**Rbm5 RNA-binding protein 5, Mus musculus [Q91YE7]**

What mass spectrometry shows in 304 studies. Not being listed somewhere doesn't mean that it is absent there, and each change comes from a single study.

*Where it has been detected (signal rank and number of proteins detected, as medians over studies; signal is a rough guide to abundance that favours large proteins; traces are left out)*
- Th17 cells: no. 920 of 6000 (1 study)
- induced regulatory T cells: no. 790 of 3800 (1 study)
- activated CD4+ T cells: no. 920 of 4600 (2 studies, 670 to 1200)
- naive CD4+ T cells: no. 970 of 4200 (2 studies, 690 to 1200)
- colon epithelium (Mus musculus with Citrobacter rodentium): no. 1400 of 6300 (1 study)
- Neuro-2a cells: no. 1600 of 6900 (3 studies, 1300 to 2300)
- brain endothelial cells: no. 1700 of 7200 (1 study)
- blood basophils: no. 1200 of 3700 (1 study)
- thymus: no. 1900 of 7900 (2 studies, 980 to 2800)
- lymph node T cells: no. 1800 of 7000 (1 study)
- J774A.1 cells: no. 1700 of 5900 (1 study)
- B cells: no. 1800 of 6000 (3 studies, 1300 to 2700)
- spermatocytes: no. 1900 of 7000 (1 study)
- forebrain excitatory neurons: no. 1600 of 4700 (1 study)
- neocortex: no. 1700 of 5100 (1 study)
- LLC cells: no. 1700 of 5500 (1 study)
- embryo head: no. 2100 of 7400 (1 study)
- activated splenocytes: no. 1700 of 5000 (1 study)
- hepatoma cells: no. 2300 of 8600 (1 study)
- spleen B cells: no. 2000 of 5900 (2 studies, 1700 to 2200)
- B16-F10 cells: no. 2200 of 7400 (1 study)
- peritoneal mast cells: no. 1800 of 4700 (1 study)
- spermatogonia: no. 2000 of 5900 (2 studies, 1900 to 2100)
- round spermatids: no. 2000 of 6100 (2 studies, 1300 to 2800)
- CD4+ T cells: no. 2200 of 7100 (7 studies, 1600 to 3400)
- bone marrow inflammatory monocytes: no. 2200 of 6700 (1 study)
- T cells: no. 2100 of 6100 (3 studies, 1600 to 3100)
- intestinal crypts: no. 1700 of 4100 (1 study)
- mIMCD-3 cells: no. 1900 of 5100 (2 studies, 1700 to 2100)
- activated B cells: no. 2500 of 7800 (2 studies, 2300 to 2700)
- peritoneal exudate cells: no. 1900 of 4700 (1 study)
- Th2 cells: no. 2400 of 7200 (2 studies, 2300 to 2500)
- podocytes: no. 2400 of 7400 (1 study)
- head: no. 2200 of 5800 (1 study)
- somites: no. 2500 of 7500 (1 study)
- MutuDC cells: no. 2300 of 6400 (1 study)
- inhibitory forebrain neurons: no. 1800 of 3800 (1 study)
- glomeruli: no. 2900 of 9700 (1 study)
- E0771 cells: no. 2300 of 6000 (1 study)
- paw skin: no. 2500 of 6900 (2 studies, 880 to 4100)
- CD8+ T cells: no. 2500 of 6700 (12 studies, middle half 2000 to 2900)
- BMA3.1A7 cells: no. 2200 of 5500 (1 study)
- marginal zone B cells: no. 2100 of 4900 (1 study)
- anterior presomitic mesoderm: no. 2600 of 7500 (1 study)
- splenic marginal zone B cells: no. 2100 of 4900 (1 study)
- cortical neurons (Mus musculus with West Nile virus): no. 2100 of 4800 (1 study)
- posterior presomitic mesoderm: no. 2600 of 7400 (1 study)
- cardiac outflow tract: no. 2400 of 6200 (1 study)
- NIH-3T3 cells: no. 2500 of 6800 (3 studies, 1700 to 3200)
- embryo: no. 2300 of 5700 (1 study)
- blood progenitor cells: no. 2800 of 8300 (1 study)
- microglia: no. 2600 of 6700 (6 studies, 2200 to 3700)
- heart left ventricle: no. 1700 of 2900 (1 study)
- preMegE bone marrow progenitors: no. 2100 of 4200 (1 study)
- lung adenocarcinoma cells: no. 2400 of 5500 (1 study)
- neuroblastoma tumor: no. 3000 of 8200 (2 studies, 2600 to 3300)
- preCFU-E bone marrow progenitors: no. 2200 of 4400 (1 study)
- pre-B cells: no. 1800 of 3000 (2 studies, 1800 to 1900)
- pancreatic cancer cells: no. 2800 of 7100 (1 study)
- RAW264.7 cells: no. 2300 of 4500 (2 studies, 1900 to 2600)
- cortical neurons: no. 2600 of 6000 (5 studies, 1800 to 3100)
- MH22a cells: no. 2700 of 6300 (1 study)
- fibroblasts: no. 2700 of 6400 (2 studies, 2400 to 3100)
- muscle stem cells: no. 2600 of 5900 (2 studies, 1900 to 3300)
- kidney: no. 2800 of 6700 (6 studies, 1700 to 4400)
- hematopoietic progenitor cells: no. 2800 of 6600 (1 study)
- spleen T cells: no. 2000 of 3300 (1 study)
- B16 cells: no. 2600 of 5600 (1 study)
- pluripotent stem cells: no. 2900 of 7000 (1 study)
- Hoxb8-FL cells: no. 1800 of 2600 (1 study)
- small intestine epithelium: no. 2500 of 4900 (1 study)
- KP-1 cells: no. 2100 of 3600 (1 study)
- natural killer cells: no. 2400 of 4600 (2 studies)
- retinal progenitor cells: no. 2500 of 4700 (1 study)
- embryonic stem cells: no. 2600 of 5200 (21 studies, middle half 2100 to 3100)
- bone marrow pro/pre-B cells: no. 2300 of 4200 (1 study)
- frontal cortex: no. 2400 of 4200 (1 study)
- intestine: no. 3200 of 7600 (3 studies, 1900 to 3400)
- naive CD8+ T cells: no. 2500 of 4700 (2 studies, 2100 to 2900)
- testis: no. 3100 of 7200 (5 studies, 1900 to 4100)
- colon epithelial cells: no. 3000 of 6800 (3 studies, 2400 to 3100)
- tenocytes: no. 2900 of 6200 (1 study)
- bone marrow neutrophils: no. 2400 of 4000 (3 studies, 1900 to 2800)
- hepatocytes: no. 3300 of 7700 (2 studies, 3200 to 3400)
- immortalized bone marrow-derived macrophages: no. 2700 of 5100 (3 studies, 1200 to 2800)
- ML-1 cells: no. 3200 of 7000 (1 study)
- MEF cells: no. 2700 of 5100 (1 study)
- liver sinusoidal endothelial cells: no. 3100 of 6500 (1 study)
- γδT17 cells: no. 3000 of 6100 (1 study)
- blastocyst: no. 2800 of 5200 (2 studies, 2400 to 3200)
- forebrain: no. 3400 of 7600 (1 study)
- Hoxb8 progenitor cells: no. 2700 of 4800 (1 study)
- glomerulus: no. 3100 of 6300 (3 studies, 2300 to 3400)
- Ba/F3 cells: no. 2900 of 5300 (2 studies, 2500 to 3200)
- mast cells: no. 3200 of 6600 (1 study)
- gastruloids: no. 2800 of 5000 (1 study)
- spinal cord neural stem cells: no. 2900 of 5400 (1 study)
- bone marrow: no. 3500 of 7600 (2 studies, 3300 to 3700)
- kidney glomerulus: no. 3800 of 8800 (1 study)
- pancreatic cancer organoids: no. 2900 of 5100 (1 study)
- colon (Mus musculus with Citrobacter rodentium): no. 2800 of 4700 (1 study)
- cortical GFP-negative cells: no. 2600 of 3900 (2 studies, 2200 to 2900)
- striatum: no. 3700 of 8300 (2 studies, 3200 to 4200)
- embryonic fibroblasts: no. 3300 of 6500 (15 studies, middle half 2500 to 3800)
- pancreatic islets: no. 3800 of 8400 (3 studies, 3100 to 3800)
- primary myoblasts: no. 3200 of 6000 (1 study)
- dentate gyrus granule cell layer: no. 2500 of 3700 (1 study)
- lung: no. 3400 of 6600 (11 studies, middle half 2600 to 3900)
- cytotoxic T cells: no. 3400 of 6600 (5 studies, 2700 to 3500)
- spinal cord stem cell cultures: no. 2900 of 4900 (1 study)
- lung neutrophils: no. 2700 of 4200 (1 study)
- mini-oocytes: no. 3200 of 6000 (1 study)
- macrophages: no. 3100 of 5500 (2 studies)
- BV-2 cells: no. 3300 of 6200 (3 studies, 2200 to 4800)
- lung tumor: no. 2800 of 4400 (1 study)
- reprogrammed hepatocytes: no. 2600 of 3800 (1 study)
- intestinal epithelial cells: no. 3700 of 7300 (1 study)
- spleen: no. 3800 of 7800 (8 studies, middle half 3300 to 4200)
- neural retina: no. 3500 of 6200 (2 studies, 3400 to 3500)
- spinal cord macrophages: no. 4000 of 8400 (1 study)
- glomerular endothelial cells: no. 2800 of 4000 (1 study)
- primary neurons: no. 4200 of 9200 (1 study)
- AML cells: no. 3300 of 5600 (1 study)
- CGR8 cells: no. 3400 of 6000 (1 study)
- brown adipose tissue: no. 3400 of 6000 (3 studies, 1800 to 4000)
- brain: no. 4000 of 7600 (8 studies, middle half 3600 to 4600)
- small intestine: no. 3500 of 6000 (2 studies, 2700 to 4400)
- retina: no. 3600 of 6100 (5 studies, 1700 to 4100)
- bone marrow-derived macrophages: no. 3600 of 6300 (5 studies, 2100 to 4000)
- ovary: no. 3800 of 6900 (2 studies, 3800 to 3900)
- skin fibroblasts: no. 3400 of 5400 (1 study)
- cancer-associated fibroblasts: no. 3500 of 5500 (1 study)
- liver: no. 3800 of 6500 (21 studies, middle half 3100 to 4700)
- hippocampus: no. 4100 of 7700 (3 studies, 2600 to 4900)
- C2C12 cells: no. 4000 of 7200 (1 study)
- large intestine: no. 4100 of 7300 (1 study)
- gonadal white adipocytes: no. 4200 of 7600 (1 study)
- IMG microglial cells: no. 4200 of 7700 (2 studies, 3500 to 4900)
- heart: no. 3700 of 6000 (2 studies, 3300 to 4200)
- pancreatic epithelial cells: no. 3500 of 5400 (1 study)
- femur: no. 3900 of 6200 (1 study)
- cerebellum: no. 4100 of 6700 (4 studies, 3200 to 4400)
- stomach: no. 4500 of 7700 (3 studies, 4100 to 5000)
- peritoneal macrophages: no. 4300 of 6800 (1 study)
- proximal colon: no. 4000 of 5900 (1 study)
- lung fibroblasts: no. 4400 of 7100 (1 study)
- pelvis: no. 4100 of 6100 (1 study)
- NSC-34 cells: no. 4200 of 6300 (1 study)
- cerebral cortex: no. 4300 of 6500 (4 studies, 1700 to 4400)
- forearm bone: no. 4200 of 6400 (1 study)
- N9 microglia: no. 4300 of 6300 (1 study)
- Hepa 1-6 cells: no. 4800 of 7800 (1 study)
- hippocampal neurons: no. 4700 of 7300 (2 studies, 3800 to 5500)
- MIN6 cells: no. 5000 of 8300 (1 study)
- astrocytes: no. 4500 of 6800 (2 studies, 4200 to 4900)
- colon: no. 5400 of 9400 (2 studies, 5000 to 5700)
- kidney tubules: no. 4500 of 6600 (1 study)
- cultured microglia: no. 4800 of 7000 (1 study)
- pancreas: no. 5400 of 7900 (1 study)

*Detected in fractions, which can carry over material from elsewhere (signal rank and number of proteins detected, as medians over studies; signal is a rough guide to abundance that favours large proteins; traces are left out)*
- embryonic fibroblasts, chromatin gradient fraction 2: no. 96 of 1900 (1 study)
- RAW264.7 cells, exosomes: no. 110 of 790 (1 study)
- pachytene/diplotene/diakinesis spermatocytes, chromatin: no. 260 of 2000 (1 study)
- forebrain excitatory neurons, nucleus: no. 330 of 2100 (1 study)
- liver, nucleus: no. 490 of 2800 (1 study)
- leptotene/zygotene spermatocytes, chromatin: no. 380 of 1700 (1 study)
- liver, pericentric heterochromatin: no. 430 of 2100 (1 study)
- brain, nucleus: no. 570 of 3100 (1 study)
- T-cell blasts, T-cell immunological synaptosomes: no. 630 of 3300 (1 study)
- pluripotent stem cells, chromatin: no. 830 of 5600 (1 study)
- embryonic stem cells, chromatin: no. 640 of 3200 (5 studies, 540 to 960)
- T-cell blasts, exosomes: no. 640 of 3100 (1 study)
- embryonic stem cells, nuclear extract: no. 760 of 3800 (1 study)
- brain, pericentric heterochromatin: no. 680 of 2800 (1 study)
- early differentiated embryonic stem cells, chromatin: no. 910 of 4200 (1 study)
- heart left ventricle, soluble fraction: no. 880 of 3800 (1 study)
- C2C12 cells, nucleus: no. 1200 of 5800 (1 study)
- embryonic stem cells, nucleus: no. 1400 of 6700 (1 study)

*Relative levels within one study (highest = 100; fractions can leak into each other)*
- microglia 100, BV-2 cells 16, cultured microglia 15
- liver 100, kidney 90, brain 50
- paw skin 100, dorsal spinal cord 4, dorsal root ganglion 4, sciatic nerve 3
- fractions of neural stem cells: nucleus 100, whole 28, cytosol 16

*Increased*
- Acly shRNA knockdown vs control — mouse C3H10T1/2 cells — 1.7× (n=3)
- DSS colitis day 80 vs healthy — decellularized extracellular matrix of colon from mice — 3× (n=5)
- wild-type C. rodentium-attached cells (6 dpi) vs uninfected — EpCAM+ colonic epithelial cells sorted from distal colon of C57BL/6 mice — 1.5× (n=3)
- CRM12 C. rodentium-attached cells (6 dpi) vs uninfected — EpCAM+ colonic epithelial cells sorted from distal colon of C57BL/6 mice — 1.3× (n=3)
- treated vs untreated — distal colon of mice — 1.7× (n=8)
- CHIR99021 only (PD0325901 withdrawn) for 1 day vs 2iL — mouse E14Tg2a embryonic stem cells — 1.6× (n=3)
- epiblast-like cells (48 h differentiation) vs naive embryonic stem cells, both wild type — epiblast-like cells differentiated for 48 h from mouse J1 embryonic stem cells vs naive mouse J1 embryonic stem cells cultured in 2i/LIF — 1.5× (n=3)
- 48 h vs 0 h — mouse embryonic stem cell-derived gastruloids — 1.6× (n=3)
- late 2-cell embryo vs late 1-cell embryo — mouse oocytes and preimplantation embryos — quantified only in late 2-cell (n=3)
- hepatocyte Atg7 knockout with p62 S351A vs control — cytoplasmic fraction of livers from 3-month-old C57BL/6 mice — 2.8×
- early pachytene vs zygotene spermatocytes — sorted male germ cells from mouse testis — 1.5× (n=3)

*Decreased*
- Rbm20 P635L knock-in vs wild type — NP-40 soluble fraction of left ventricles of 14-17 week old mice — 1.6× (n=6)
- Rbm20 R636Q knock-in vs wild type — NP-40 soluble fraction of left ventricles of 14-17 week old mice — 1.7× (n=6)
- day 4 neutrophils vs day 0 progenitors, control cells — neutrophils differentiated from mouse Hoxb8 cells for 4 days vs mouse Hoxb8 cell-derived progenitors, before differentiation — 2.1× (n=3)
- transfected Kdo2-lipid A (1 ng/mL, 24 h) vs untreated — immortalized bone-marrow-derived macrophages from mice — 8.9× (n=3)
- Pam3CSK4 priming then transfected Kdo2-lipid A vs untreated — immortalized bone-marrow-derived macrophages from mice — 3.6× (n=3)
- 4 weeks vs 1 week of age — kidney of C57BL/6J mice — 1.8× (n=10)
- postnatal day 1 vs embryonic day 15.5, wild type — whole lenses of postnatal day 1 C57BL/6J mice vs whole lenses of embryonic day 15.5 C57BL/6J mice — 1.7× (n=3)
- hepatocyte Tsc1 knockout with RagA GTP vs wild type — livers of adult female mice after 24 h fasting — 1.8× (n=4)
- Cln3Δex7/8 homozygous vs control, at 12 months of age — acutely isolated (CD11b MACS) microglia from mice — 1.5× (n=4)

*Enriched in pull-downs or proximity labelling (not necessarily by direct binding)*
- HA-IKZF1 wild-type pull-down vs control cells pull-down — anti-HA pull-downs from mouse B3 pre-B cells — 13× (n=3)
- anti-RBM5 mouse antibody pull-down vs no-antibody control, wild type — brain tissue of wild-type and R6/2 Huntington's disease model mice, co-immunoprecipitation — quantified only in WT RBM5 mouse Ab (n=4)
- anti-RBM5 rabbit antibody pull-down vs no-antibody control, wild type — brain tissue of wild-type and R6/2 Huntington's disease model mice, co-immunoprecipitation — quantified only in WT RBM5 rabbit Ab (n=4)
- anti-RBM5 mouse antibody pull-down vs no-antibody control, R6/2 model — brain tissue of wild-type and R6/2 Huntington's disease model mice, co-immunoprecipitation — quantified only in HD RBM5 mouse Ab (n=4)
- UV cross-linked vs non-cross-linked, wild type — RNA-bound peptides from brain cells of 12-week-old wild-type and R6/2 Huntington's disease model mice — 18× (n=5)
- UV cross-linked vs non-cross-linked, R6/2 model — RNA-bound peptides from brain cells of 12-week-old wild-type and R6/2 Huntington's disease model mice — 19× (n=5)
- Mta2-GFP pull-down vs untagged control pull-down, both after Mbd3 deletion — anti-GFP pull-downs from nuclear extracts of mouse E14 embryonic stem cells — quantified only in Mta2 bait Mbd3 deleted (n=3, technical repeats)
- Mta3-FLAG pull-down vs untagged control pull-down — anti-FLAG pull-downs from nuclear extracts of mouse E14 embryonic stem cells — 2.4× (n=3, technical repeats)
- EU-labelled vs no-EU control, 6 h of NANOG degradation — EU-RNA click-chemistry pull-downs from mouse embryonic stem cells — quantified only in EU 6 h (n=3)
- anti-ARGLU1 pull-down vs IgG, both dexamethasone-treated — RIME antibody pull-downs from mouse Neuro-2a cells — quantified only in ARGLU1 dexamethasone (n=2)

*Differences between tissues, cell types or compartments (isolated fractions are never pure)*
- kidney vs brain — Mus musculus — 1.8× higher (n=2)
- liver vs brain — Mus musculus — 2× higher (n=2)
- lung vs liver, ZT7 — Mus musculus nuclear extract — 2.4× lower (n=3)
- nucleus vs whole cell input — mouse neural stem cells — 3.6× higher (n=4)
- nucleus vs cytosol — mouse neural stem cells — 6.1× higher (n=4)
- TIS vs parental cell lysate — Mus musculus T-cell blasts — 9.3× higher (n=3)
- exosomes vs parental cell lysate — Mus musculus T-cell blasts — 77× higher (n=3)
- TIS vs parental cell lysate — Mus musculus T-cell blasts — 55× higher (n=3)
- exosomes vs parental cell lysate — Mus musculus T-cell blasts — 8.5× higher (n=3)

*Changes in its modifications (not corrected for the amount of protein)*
- S59 phosphorylation (Q91YE7): chronic insulin vs untreated, both insulin-stimulated — mouse 3T3-L1 adipocytes differentiated in culture — 1.5× higher (n=4)
- Y620 phosphorylation (Q91YE7): insulin (100 nM, 10 min) vs no insulin, in dexamethasone-treated cells — mouse 3T3-L1 adipocytes differentiated in culture — 3× lower (n=4)
- Y620 phosphorylation (Q91YE7): dexamethasone vs untreated, both unstimulated — mouse 3T3-L1 adipocytes differentiated in culture — 2.5× higher (n=4)